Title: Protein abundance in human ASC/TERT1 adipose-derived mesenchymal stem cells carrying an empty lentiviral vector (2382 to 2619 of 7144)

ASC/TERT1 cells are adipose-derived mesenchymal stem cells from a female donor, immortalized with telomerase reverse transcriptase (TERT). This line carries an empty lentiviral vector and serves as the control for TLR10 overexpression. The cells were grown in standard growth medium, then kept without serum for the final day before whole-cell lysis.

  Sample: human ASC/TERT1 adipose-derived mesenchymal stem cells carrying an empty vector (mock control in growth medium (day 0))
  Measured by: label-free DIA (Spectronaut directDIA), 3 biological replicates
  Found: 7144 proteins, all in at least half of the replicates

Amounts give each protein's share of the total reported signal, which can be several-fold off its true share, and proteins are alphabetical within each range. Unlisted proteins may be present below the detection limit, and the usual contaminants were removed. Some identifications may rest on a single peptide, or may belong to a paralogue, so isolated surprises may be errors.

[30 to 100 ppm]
Alanine--tRNA ligase, mitochondrial (AARS2) [Q5JTZ9]; ATP-binding cassette sub-family A member 13 (ABCA13) [Q86UQ4]; ATP-binding cassette sub-family D member 3 (ABCD3) [P28288]; sn-1-specific diacylglycerol lipase ABHD11 (ABHD11) [Q8NFV4]; Lysophosphatidylserine lipase ABHD12 (ABHD12) [Q8N2K0]; Arf-GAP with coiled-coil, ANK repeat and PH domain-containing protein 2 (ACAP2) [Q15057]; Lysosomal acid phosphatase (ACP2) [P11117]; Aldehyde dehydrogenase family 3 member A2 (ALDH3A2) [P51648]; Rho GTPase-activating protein 22 (ARHGAP22) [Q7Z5H3]; Rho GTPase-activating protein 29 (ARHGAP29) [Q52LW3]; Rho GTPase-activating protein 35 (ARHGAP35) [Q9NRY4]; Rho guanine nucleotide exchange factor 7 (ARHGEF7) [Q14155]; Armadillo repeat-containing protein 1 (ARMC1) [Q9NVT9]; Activating signal cointegrator 1 complex subunit 3 (ASCC3) [Q8N3C0]; Sodium/potassium-transporting ATPase subunit beta-3 (ATP1B3) [P54709]; BRD4-interacting chromatin-remodeling complex-associated protein (BICRA) [Q9NZM4]; Ribosome biogenesis protein BMS1 homolog (BMS1) [Q14692]; 3'(2'),5'-bisphosphate nucleotidase 1 (BPNT1) [O95861]; BRO1 domain-containing protein BROX (BROX) [Q5VW32]; Protein Njmu-R1 (C17orf75) [Q9HAS0]; Nuclear nucleic acid-binding protein C1D (C1D) [Q13901]; Probable cysteine--tRNA ligase, mitochondrial (CARS2) [Q9HA77]; Coiled-coil domain-containing protein 134 (CCDC134) [Q9H6E4]; Coiled-coil domain-containing protein 25 (CCDC25) [Q86WR0]; Membrane cofactor protein (CD46) [P15529]; Ubiquitin-conjugating enzyme E2 R1 (CDC34) [P49427]; Calcium homeostasis endoplasmic reticulum protein (CHERP) [Q8IWX8]; Chitinase domain-containing protein 1 (CHID1) [Q9BWS9].
Protein cholesin (CHLSN) [Q9BRJ6]; Charged multivesicular body protein 1b (CHMP1B) [Q7LBR1]; Chromatin target of PRMT1 protein (CHTOP) [Q9Y3Y2]; Probable cytosolic iron-sulfur protein assembly protein CIAO1 (CIAO1) [O76071]; CLIP-associating protein 1 (CLASP1) [Q7Z460]; CAP-Gly domain-containing linker protein 1 (CLIP1) [P30622]; CXADR-like membrane protein (CLMP) [Q9H6B4]; Methylosome subunit pICln (CLNS1A) [P54105]; ATP-dependent clpX-like chaperone, mitochondrial (CLPX) [O76031]; CCR4-NOT transcription complex subunit 7 (CNOT7) [Q9UIV1]; Contactin-associated protein 1 (CNTNAP1) [P78357]; Conserved oligomeric Golgi complex subunit 7 (COG7) [P83436]; Cleavage and polyadenylation specificity factor subunit 1 (CPSF1) [Q10570]; Cleavage and polyadenylation specificity factor subunit 4 (CPSF4) [O95639]; Cyclic AMP-responsive element-binding protein 1 (CREB1) [P16220]; Beta/gamma crystallin domain-containing protein 1 (CRYBG1) [Q9Y4K1]; CTP synthase 2 (CTPS2) [Q9NRF8]; Protein CASP (CUX1) [Q13948]; 7-dehydrocholesterol reductase (DHCR7) [Q9UBM7]; Dehydrogenase/reductase SDR family member 1 (DHRS1) [Q96LJ7]; Protein diaphanous homolog 2 (DIAPH2) [O60879]; Dedicator of cytokinesis protein 1 (DOCK1) [Q14185]; Dedicator of cytokinesis protein 5 (DOCK5) [Q9H7D0]; Protein dpy-30 homolog (DPY30) [Q9C005]; Segment polarity protein dishevelled homolog DVL-2 (DVL2) [O14641]; EH domain-binding protein 1 (EHBP1) [Q8NDI1]; Translation initiation factor eIF2B subunit delta (EIF2B4) [Q9UI10]; Eukaryotic translation initiation factor 4 gamma 3 (EIF4G3) [O43432].
Elongin-B (ELOB) [Q15370]; ER membrane protein complex subunit 2 (EMC2) [Q15006]; ER membrane protein complex subunit 8 (EMC8) [O43402]; Ena/VASP-like protein (EVL) [Q9UI08]; Exocyst complex component 4 (EXOC4) [Q96A65]; Exosome complex component RRP45 (EXOSC9) [Q06265]; Oxaloacetate tautomerase FAHD1, mitochondrial (FAHD1) [Q6P587]; Protein FAM50A (FAM50A) [Q14320]; Squalene synthase (FDFT1) [P37268]; FLYWCH family member 2 (FLYWCH2) [Q96CP2]; Formin-like protein 3 (FMNL3) [Q8IVF7]; Fibronectin type III domain-containing protein 3B (FNDC3B) [Q53EP0]; Alpha-ketoglutarate-dependent dioxygenase FTO (FTO) [Q9C0B1]; UDP-glucose 4-epimerase (GALE) [Q14376]; Gem-associated protein 7 (GEMIN7) [Q9H840]; Glutaredoxin-related protein 5, mitochondrial (GLRX5) [Q86SX6]; Glutamine synthetase (GLUL) [P15104]; Bifunctional UDP-N-acetylglucosamine 2-epimerase/N-acetylmannosamine kinase (GNE) [Q9Y223]; GRIP1-associated protein 1 (GRIPAP1) [Q4V328]; G-rich sequence factor 1 (GRSF1) [Q12849]; Glutathione S-transferase theta-1 (GSTT1) [P30711]; General transcription factor IIF subunit 1 (GTF2F1) [P35269]; Histone H1.1 (H1-1) [Q02539]; Histone H1.10 (H1-10) [Q92522]; HAUS augmin-like complex subunit 6 (HAUS6) [Q7Z4H7]; Protein HGH1 homolog (HGH1) [Q9BTY7]; Heterogeneous nuclear ribonucleoprotein H2 (HNRNPH2) [P55795]; HCLS1-binding protein 3 (HS1BP3) [Q53T59].
Putative heat shock protein HSP 90-beta 4 (HSP90AB4P) [Q58FF6]; Basement membrane-specific heparan sulfate proteoglycan core protein (HSPG2) [P98160]; Interferon-induced transmembrane protein 3 (IFITM3) [Q01628]; Inverted formin-2 (INF2) [Q27J81]; Junctional cadherin 5-associated protein (JCAD) [Q9P266]; Uncharacterized protein KIAA2013 (KIAA2013) [Q8IYS2]; KIF-binding protein (KIFBP) [Q96EK5]; Ragulator complex protein LAMTOR4 (LAMTOR4) [Q0VGL1]; LIM domain-containing protein 1 (LIMD1) [Q9UGP4]; Protein LSM12 (LSM12) [Q3MHD2]; Protein LSM14 homolog B (LSM14B) [Q9BX40]; Putative RNA-binding protein Luc7-like 1 (LUC7L) [Q9NQ29]; Alpha-mannosidase 2 (MAN2A1) [Q16706]; Dual specificity mitogen-activated protein kinase kinase 2 (MAP2K2) [P36507]; Nucleotidyltransferase MB21D2 (MB21D2) [Q8IYB1]; Protein MEMO1 (MEMO1) [Q9Y316]; Methyltransferase-like 26 (METTL26) [Q96S19]; Transport and Golgi organization protein 1 homolog (MIA3) [Q5JRA6]; Migration and invasion enhancer 1 (MIEN1) [Q9BRT3]; Multiple inositol polyphosphate phosphatase 1 (MINPP1) [Q9UNW1]; MMS19 nucleotide excision repair protein homolog (MMS19) [Q96T76]; Double-strand break repair protein MRE11 (MRE11) [P49959]; Large ribosomal subunit protein uL11m (MRPL11) [Q9Y3B7]; Large ribosomal subunit protein uL24m (MRPL24) [Q96A35]; Large ribosomal subunit protein mL44 (MRPL44) [Q9H9J2]; Large ribosomal subunit protein mL46 (MRPL46) [Q9H2W6]; Large ribosomal subunit protein mL55 (MRPL55) [Q7Z7F7]; Small ribosomal subunit protein bS6m (MRPS6) [P82932].
Metastasis-associated protein MTA2 (MTA2) [O94776]; Metaxin-1 (MTX1) [Q13505]; Metaxin-2 (MTX2) [O75431]; Mevalonate kinase (MVK) [Q03426]; Gamma-soluble NSF attachment protein (NAPG) [Q99747]; Probable N-acetyltransferase 14 (NAT14) [Q8WUY8]; Protein Niban 1 (NIBAN1) [Q9BZQ8]; NudC domain-containing protein 3 (NUDCD3) [Q8IVD9]; Nuclear pore complex protein Nup160 (NUP160) [Q12769]; Outer dense fiber protein 2 (ODF2) [Q5BJF6]; Olfactomedin-like protein 3 (OLFML3) [Q9NRN5]; Serine/threonine-protein kinase PAK 1 (PAK1) [Q13153]; Pre-B-cell leukemia transcription factor-interacting protein 1 (PBXIP1) [Q96AQ6]; Propionyl-CoA carboxylase beta chain, mitochondrial (PCCB) [P05166]; Inactive tyrosine-protein kinase PEAK1 (PEAK1) [Q9H792]; GPI-anchor transamidase component PIGT (PIGT) [Q969N2]; Type 2 phosphatidylinositol 4,5-bisphosphate 4-phosphatase (PIP4P2) [Q8N4L2]; Phosphatidylserine decarboxylase proenzyme, mitochondrial (PISD) [Q9UG56]; Serine/threonine-protein kinase N2 (PKN2) [Q16513]; 1-phosphatidylinositol 4,5-bisphosphate phosphodiesterase delta-1 (PLCD1) [P51178]; Inositol hexakisphosphate and diphosphoinositol-pentakisphosphate kinase 2 (PPIP5K2) [O43314]; Serine/threonine-protein phosphatase 2A 56 kDa regulatory subunit epsilon isoform (PPP2R5E) [Q16537]; Serine/threonine-protein phosphatase 4 regulatory subunit 1 (PPP4R1) [Q8TF05]; Protein arginine N-methyltransferase 3 (PRMT3) [O60678]; Ribose-phosphate pyrophosphokinase 2 (PRPS2) [P11908]; RNA-binding protein 12B (RBM12B) [Q8IXT5]; Splicing factor 45 (RBM17) [Q96I25]; Retinol dehydrogenase 14 (RDH14) [Q9HBH5].
Replication factor C subunit 2 (RFC2) [P35250]; Mitochondrial Rho GTPase 2 (RHOT2) [Q8IXI1]; Antiviral innate immune response receptor RIG-I (RIGI) [O95786]; RAB7A-interacting MON1-CCZ1 complex subunit 1 (RIMOC1) [A6NDU8]; Small ribosomal subunit protein eS26 (RPS26) [P62854]; Ribonucleoside-diphosphate reductase large subunit (RRM1) [P23921]; U3 small nucleolar RNA-interacting protein 2 (RRP9) [O43818]; RNA 3'-terminal phosphate cyclase (RTCA) [O00442]; RWD domain-containing protein 2B (RWDD2B) [P57060]; Sec1 family domain-containing protein 2 (SCFD2) [Q8WU76]; Small EDRK-rich factor 2 (SERF2) [P84101]; Endophilin-B2 (SH3GLB2) [Q9NR46]; Superkiller complex protein 8 (SKIC8) [Q9GZS3]; Equilibrative nucleobase transporter 1 (SLC43A3) [Q8NBI5]; High affinity cationic amino acid transporter 1 (SLC7A1) [P30825]; SWI/SNF-related matrix-associated actin-dependent regulator of chromatin subfamily B member 1 (SMARCB1) [Q12824]; Structural maintenance of chromosomes protein 6 (SMC6) [Q96SB8]; Sphingomyelin phosphodiesterase (SMPD1) [P17405]; Small nuclear ribonucleoprotein Sm D1 (SNRPD1) [P62314]; Sorting nexin-18 (SNX18) [Q96RF0]; Signal transducing adapter molecule 2 (STAM2) [O75886]; Signal transducer and activator of transcription 5A (STAT5A) [P42229]; Double-stranded RNA-binding protein Staufen homolog 1 (STAU1) [O95793]; Striatin-3 (STRN3) [Q13033]; Syntaxin-6 (STX6) [O43752]; Syntaxin-binding protein 1 (STXBP1) [P61764]; TGF-beta-activated kinase 1 and MAP3K7-binding protein 1 (TAB1) [Q15750]; Threonine--tRNA ligase, mitochondrial (TARS2) [Q9BW92].
Deoxyribonuclease TATDN1 (TATDN1) [Q6P1N9]; TBC1 domain family member 9B (TBC1D9B) [Q66K14]; Threonine synthase-like 1 (THNSL1) [Q8IYQ7]; Thiamine-triphosphatase (THTPA) [Q9BU02]; Metalloproteinase inhibitor 2 (TIMP2) [P16035]; Talin-2 (TLN2) [Q9Y4G6]; Transmembrane 9 superfamily member 3 (TM9SF3) [Q9HD45]; Transmembrane protein 126A (TMEM126A) [Q9H061]; Putative divalent cation/proton antiporter TMEM165 (TMEM165) [Q9HC07]; Transmembrane protein 230 (TMEM230) [Q96A57]; Thiol S-methyltransferase TMT1A (TMT1A) [Q9H8H3]; Protein disulfide-isomerase TMX3 (TMX3) [Q96JJ7]; Mitochondrial import receptor subunit TOM40 homolog (TOMM40) [O96008]; Torsin-1A (TOR1A) [O14656]; Quinone oxidoreductase PIG3 (TP53I3) [Q53FA7]; Trafficking protein particle complex subunit 4 (TRAPPC4) [Q9Y296]; E3 ubiquitin-protein ligase TRIM11 (TRIM11) [Q96F44]; E3 ubiquitin-protein ligase TRIM22 (TRIM22) [Q8IYM9]; Activating signal cointegrator 1 (TRIP4) [Q15650]; CCA tRNA nucleotidyltransferase 1, mitochondrial (TRNT1) [Q96Q11]; Gamma-tubulin complex component 2 (TUBGCP2) [Q9BSJ2]; Thioredoxin reductase 2, mitochondrial (TXNRD2) [Q9NNW7]; NEDD8-activating enzyme E1 catalytic subunit (UBA3) [Q8TBC4]; Ubiquitin-conjugating enzyme E2 variant 2 (UBE2V2) [Q15819]; Ubiquitin-like protein 5 (UBL5) [Q9BZL1]; E3 ubiquitin-protein ligase UBR1 (UBR1) [Q8IWV7]; UBX domain-containing protein 7 (UBXN7) [O94888]; Intermembrane lipid transfer protein VPS13C (VPS13C) [Q709C8].
Actin-binding protein WASF2 (WASF2) [Q9Y6W5]; WD repeat-containing protein 11 (WDR11) [Q9BZH6]; WD repeat-containing protein 36 (WDR36) [Q8NI36]; WD repeat-containing protein 44 (WDR44) [Q5JSH3]; WD repeat-containing protein 75 (WDR75) [Q8IWA0]; Serine/threonine-protein kinase WNK1 (WNK1) [Q9H4A3]; Palmitoyltransferase ZDHHC20 (ZDHHC20) [Q5W0Z9].

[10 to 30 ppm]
Ataxin-3 (ATXN3) [P54252]; Bromodomain-containing protein 4 (BRD4) [O60885]; Cilia- and flagella-associated protein 20 (CFAP20) [Q9Y6A4]; COMM domain-containing protein 1 (COMMD1) [Q8N668]; COMM domain-containing protein 7 (COMMD7) [Q86VX2]; Probable ATP-dependent RNA helicase DDX47 (DDX47) [Q9H0S4]; DnaJ homolog subfamily C member 3 (DNAJC3) [Q13217]; Protein DPCD (DPCD) [Q9BVM2]; Probable rRNA-processing protein EBP2 (EBNA1BP2) [Q99848]; Eukaryotic translation initiation factor 1 (EIF1) [P41567]; Translation initiation factor eIF2B subunit alpha (EIF2B1) [Q14232]; Exocyst complex component 2 (EXOC2) [Q96KP1]; Flotillin-2 (FLOT2) [Q14254]; High mobility group protein B3 (HMGB3) [O15347]; Junctional adhesion molecule C (JAM3) [Q9BX67]; Kin of IRRE-like protein 1 (KIRREL1) [Q96J84]; Phosphatidylinositol-3,5-bisphosphate 3-phosphatase MTMR6 (MTMR6) [Q9Y217]; FMR1-interacting protein NUFIP2 (NUFIP2) [Q7Z417]; Serine/threonine-protein phosphatase PGAM5, mitochondrial (PGAM5) [Q96HS1]; Pleckstrin homology domain-containing family O member 2 (PLEKHO2) [Q8TD55]; DNA-directed RNA polymerases I and III subunit RPAC2 (POLR1D) [P0DPB6]; Protein phosphatase 1 regulatory subunit 21 (PPP1R21) [Q6ZMI0]; Queuine tRNA-ribosyltransferase catalytic subunit 1 (QTRT1) [Q9BXR0]; Sialin (SLC17A5) [Q9NRA2]; Structural maintenance of chromosomes protein 4 (SMC4) [Q9NTJ3].
Telomerase-binding protein EST1A (SMG6) [Q86US8]; SPRY domain-containing protein 4 (SPRYD4) [Q8WW59]; Syntaxin-4 (STX4) [Q12846]; Synaptopodin (SYNPO) [Q8N3V7]; Triokinase/FMN cyclase (TKFC) [Q3LXA3]; Tumor necrosis factor receptor superfamily member 10B (TNFRSF10B) [O14763]; Ubiquitin-like modifier-activating enzyme 7 (UBA7) [P41226]; Ubiquitin carboxyl-terminal hydrolase isozyme L3 (UCHL3) [P15374]; Vacuolar protein sorting-associated protein 11 homolog (VPS11) [Q9H270]; Vacuolar protein sorting-associated protein 18 homolog (VPS18) [Q9P253].